**dnaK – Chaperone protein DnaK in Staphylococcus aureus**

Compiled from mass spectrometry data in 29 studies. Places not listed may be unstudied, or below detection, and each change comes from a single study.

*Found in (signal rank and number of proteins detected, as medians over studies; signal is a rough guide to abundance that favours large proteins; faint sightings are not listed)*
cultured cells | no. 31 of 1300 (22 studies, middle half 16 to 72)
kidney abscess (Mus musculus with Staphylococcus aureus) | no. 1200 of 2100 (1 study)

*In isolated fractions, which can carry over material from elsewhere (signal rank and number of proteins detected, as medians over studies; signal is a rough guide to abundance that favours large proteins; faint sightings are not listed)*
cultured cells, cytoplasm | no. 10 of 730 (1 study)
cultured cells, cell surface | no. 14 of 560 (3 studies, 11 to 17)
cultured cells, insoluble fraction | no. 21 of 600 (1 study)
cultured cells, culture medium | no. 70 of 550 (4 studies, 31 to 90)

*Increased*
6 µM L15 (5 h) vs DMSO, in Staphylococcus aureus USA300 Lac (JE2) cells: 4.5× (n=4)
16 h vs 3 h of growth, in cells of Staphylococcus aureus USA300 LAC grown in TSB: 1.8× (n=4)

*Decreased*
A549 cell infection environment vs TSB medium, in ciprofloxacin-resistant Staphylococcus aureus (strain NCTC 8325 background): 2.2× (n=3)
A549 cell infection environment vs TSB medium, in ciprofloxacin-sensitive Staphylococcus aureus (strain NCTC 8325 background): 2.4× (n=3)
ciprofloxacin-resistant vs ciprofloxacin-sensitive strain, both in TSB medium, in ciprofloxacin-resistant Staphylococcus aureus (strain NCTC 8325 background) vs ciprofloxacin-sensitive Staphylococcus aureus (strain NCTC 8325 background): 1.7× (n=3)
cefazolin (16 µg/mL) vs untreated, in Staphylococcus aureus USA300 JE2 cultures in BHI broth: 2.5× (n=3)

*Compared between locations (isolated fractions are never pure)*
abscess vs cortex, 4 days post infection, in Mus musculus: 4.2× lower (n=3)

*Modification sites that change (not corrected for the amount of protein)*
S273 phosphorylation (Q2FXZ2): stp deletion vs wild type, in Staphylococcus aureus cultures exposed to acidic DMEM: 5.5× lower (n=4)
S273 phosphorylation (Q2FXZ2): stp deletion vs wild type, both at pH 5.5, in Staphylococcus aureus NCTC 8325 cells: 1.6× lower (n=4)
S273 phosphorylation (Q2FXZ2): acidic pH 5.5 vs pH 7.4, wild type, in Staphylococcus aureus NCTC 8325 cells: 1.6× higher (n=4)
S302 phosphorylation (Q2FXZ2): acidic pH 5.5 vs pH 7.4, wild type, in Staphylococcus aureus NCTC 8325 cells: 1.7× higher (n=4)
S33 phosphorylation (Q2FXZ2): stp deletion vs wild type, in Staphylococcus aureus cultures exposed to acidic DMEM: 2.4× lower (n=4)
S66 phosphorylation (Q2FXZ2): stp deletion vs wild type, in Staphylococcus aureus cultures exposed to acidic DMEM: 2.6× lower (n=4)
T387 phosphorylation (Q2FXZ2): stp deletion vs wild type, in Staphylococcus aureus cultures exposed to acidic DMEM: quantified only in wild type (n=4)
T387 phosphorylation (Q2FXZ2): stp deletion vs wild type, both at pH 5.5, in Staphylococcus aureus NCTC 8325 cells: 2× higher (n=4)
T387 phosphorylation (Q2FXZ2): acidic pH 5.5 vs pH 7.4, wild type, in Staphylococcus aureus NCTC 8325 cells: 1.8× higher (n=4)